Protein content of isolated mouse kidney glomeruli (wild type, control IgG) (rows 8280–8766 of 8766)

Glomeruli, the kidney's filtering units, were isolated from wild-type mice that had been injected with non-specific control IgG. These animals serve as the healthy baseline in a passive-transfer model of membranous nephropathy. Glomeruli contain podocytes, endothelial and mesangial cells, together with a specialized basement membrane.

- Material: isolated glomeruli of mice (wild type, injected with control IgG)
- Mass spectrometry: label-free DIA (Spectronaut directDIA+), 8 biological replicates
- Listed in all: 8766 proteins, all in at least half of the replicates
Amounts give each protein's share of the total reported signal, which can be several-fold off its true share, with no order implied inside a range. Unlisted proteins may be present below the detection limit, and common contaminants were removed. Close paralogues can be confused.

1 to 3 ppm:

- Abtb3
- Adcy1
- AI182371
- Aldoc
- Ammecr1
- Aoc1l3
- Asf1a
- Astn1
- Atp6v0d2
- Atr
- B3galnt2
- Bend3
- Bfar
- Card6
- Cblc
- Ccdc59
- Ccm2
- Ccn1
- Cdk2ap1
- Cdr2
- Cdyl2
- Cep120
- Cep95
- Cers6
- Cfap54
- Cibar1
- Cinp
- Cldn7
- Cln3
- Cox20
- Cyfip2
- Ddrgk1
- Ddx19b
- Ddx28
- Dennd2c
- Depdc5
- Det1
- Dffb
- Dmac2
- Dnajb5
- Dnm1
- Dph6
- Dusp11
- Dusp12
- Dyrk1b
- Edem2
- Efcab14
- Epc2
- Ercc6
- Fa2h
- Fabp7
- Fbxw5
- Fchsd1
- Fgd1
- Foxo1
- Ftcd
- Fzr1
- Gch1
- Gmcl1
- Gpatch2
- Gpt2
- Grip1
- Gtpbp10
- Gxylt1
- Heatr6
- Helz
- Hexd
- Hpn
- Hps1
- Hrc
- Ing3
- Inhca
- Ints6l
- Iqcb1
- Iqcj-Schip1/Schip1
- Irf6
- Isoc2a
- Itpk1
- Itpripl2
- Katna1
- Kctd17
- Kctd20
- Kdm5c
- Klhl36
- Krcc1
- Krr1
- Lratd2
- Lrif1
- Lrig2
- Lrrc14
- Lrrc8d
- Lrrk1
- Mars2
- Mast2
- Mdk
- Med13l
- Mex3c
- Mgam
- Mlxip
- Mpped2
- Msantd2
- Nav1
- Nbr1
- Neil1
- Neurl4
- Nfkbie
- Nhs
- Nmt2
- Nrgn
- Osbpl3
- Oscp1
- Pabir1
- Palm3
- Patz1
- Peg3
- Per1
- Pex11a
- Pex13
- Pex3
- Pfkfb1
- Phf20
- Phyhipl
- Pid1
- Prorp
- Prtn3
- Ptch1
- Ptn
- Rab11fip3
- Rap1gap2
- Rbm45
- Rccd1
- Rhox4g
- Rlim
- Rnf11
- Rnf141
- Rora
- Rspry1
- Sema4d
- Sema6d
- Senp6
- Setx
- Sh3yl1
- Shpk
- Slc26a11
- Slx1b
- Srms
- Ssbp2
- Ssh2
- Stk16
- Sufu
- Tab3
- Tada3
- Taf12
- Taf5l
- Tbxas1
- Tex30
- Tfb2m
- Thap1
- Thnsl1
- Tirap
- Tmcc1
- Tmem132e
- Tmtc2
- Tpbgl
- Tpst1
- Treh
- Trim8
- Trit1
- Tro
- Trpc6
- Tshz3
- Twsg1
- Ugt1a6
- Ugt2b34
- Urb2
- Vav1
- Vcpkmt
- Vdr
- Vrk2
- Vwa1
- Wbp1l
- Wdr41
- Wnt5b
- Wrap53
- Xpa
- Zbtb17
- Zbtb21
- Zfp105
- Zfp644
- Zfp646
- Zfp688
- Zfpm1
- Znf219
- Znf260
- Znf281
- Znf608
- Znf639
- Zzz3

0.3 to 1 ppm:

- Acacb
- Adamts13
- Adss1
- Aggf1
- Aldh1b1
- Ambra1
- Angel1
- Ankrd26
- Ankrd29
- Ankrd52
- Anks3
- Anln
- Ar
- Arel1
- Arfgef3
- Armc5
- Arsg
- Asb7
- Astn2
- Atf6b
- Atp13a2
- Bahcc1
- Bbs1
- Bcl2l11
- Bcor
- Bloc1s6
- Bmper
- Brd9
- Brpf3
- Btbd9
- Cacul1
- Camsap1
- Casp8ap2
- Cbx2
- Cd177
- Cd302
- Cd99
- Cdk3
- Cenpb
- Cep162
- Cep170b
- Cep57
- Cep63
- Cep68
- Ces1b
- Cfap298
- Chac2
- Cilk1
- Clk4
- Cnih1
- Cradd
- Cramp1
- Cul9
- Dap
- Dchs1
- Dcp1b
- Ddc
- Deptor
- Dnah7b
- Dolpp1
- Dusp6
- Ear6
- Eno2
- Esf1
- Evc2
- Exph5
- Ext1
- Ezh2
- Fam118a
- Fan1
- Fbxl3
- Flcn
- Fosl2
- Foxd2
- G6pc3
- Gap43
- Gata5
- Gem
- Ghr
- Gon4l
- Gpbp1l1
- Gramd1b
- Grk3
- Gsdme
- Gzf1
- Haus3
- Herpud1
- Hnf4a
- Hs6st1
- Ice2
- Igfbp2
- Ighv1-5
- Il17rd
- Inpp5e
- Inpp5j
- Itpkc
- Jag1
- Jag2
- Kat2a
- Kctd7
- Kdm4b
- Kif21a
- Kif26a
- Klf4
- Klhdc10
- Klhl7
- Lancl3
- Lin9
- Lpgat1
- Lrp5
- Lrrc3b
- Lurap1
- Manbal
- Marchf7
- Mboat2
- Met
- Mettl25b
- Mga
- Mki67
- Mlh1
- Mmp9
- Mpv17
- Mrpl53
- Msh3
- Msl3
- Mt1
- Mtrfr
- Mynn
- Myo15b
- N4bp2l2
- Ncapg2
- Ncaph2
- Nek4
- Nfe2l1
- Ntn1
- Nuak1
- Obscn
- Ociad2
- Ogdhl
- Pabpc5
- Pcdhga7
- Pcnx1
- Pcsk1n
- Pdk4
- Pgap4
- Pglyrp1
- Phyhd1
- Pias3
- Pias4
- Pigo
- Pigr
- Plekhg3
- Plekhg4
- Plpp6
- Polr1g
- Polr3h
- Pot1b
- Ppl
- Ppp1r9a
- Ppp3cc
- Prkar1b
- Prmt8
- Prodh2
- Pyurf
- Q6GQU0, UPF0524 protein C3orf70 homolog
- Q9CX25, Uncharacterized protein C10orf143 homolog
- R3hcc1
- Rara
- Rbks
- Rc3h1
- Rce1
- Reps2
- Resf1
- Rgs10
- Rilp
- Rnf149
- Rnf170
- Rnft1
- Rnpc3
- Rpain
- Rpgrip1l
- Rubcn
- Sdk2
- Selenoi
- Sema3b
- Serpind1
- Sesn1
- Sgtb
- Sh3bp5l
- Six5
- Slc19a1
- Slc2a13
- Slc34a3
- Slc36a1
- Slc39a14
- Slc45a4
- Slc49a3
- Slc7a5
- Slc7a6os
- Slit3
- Snapc1
- Sorl1
- Sp4
- Spry2
- St7
- St8sia1
- Stard4
- Stradb
- Supt3
- Sync
- Sypl2
- Talpid3
- Tango6
- Tbc1d14
- Tesk1
- Ticam1
- Tmcc2
- Tmco3
- Tmem164
- Tmem39b
- Tmod1
- Topors
- Trim12c
- Trpm2
- Tspan31
- Tti1
- Ubxn2b
- Uox
- Usp20
- Vgll4
- Vhl
- Vsir
- Wdr90
- Wwtr1
- Zbtb22
- Zbtb41
- Zcchc2
- Zcchc4
- Zdhhc21
- Zfc3h1
- Zfhx3
- Zfp280b
- Zfp36l2
- Zfp651
- Zfp97
- Zkscan3
- Zmat3
- Znf106
- Znf280d
- Znf319
- Znf394
- Znf451
- Znf496
- Znf691
- Znhit1
- Znhit6
- Zscan22

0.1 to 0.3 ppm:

- Abca13
- Acd
- Cbfa2t3
- Ccdc160
- Cep70
- Cst6
- Cyp4a10
- Eme1
- Igfbp1
- Itgb6
- Lamc2
- Miga1
- Mt2
- Q3TEI4, Uncharacterized protein C15orf39 homolog
- Ralgds
- Spry1
- Timp2
- Trim30a
- Trpm3
- Usb1
- Zbtb49
- Zfp397
- Zfp7
- Zkscan8
- Zmat1

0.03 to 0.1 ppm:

- Disp1
- Ighv1-62-2
- Slc18a2
- Tada2b
- Wdhd1
- Wfdc2

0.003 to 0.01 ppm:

- Tarbp1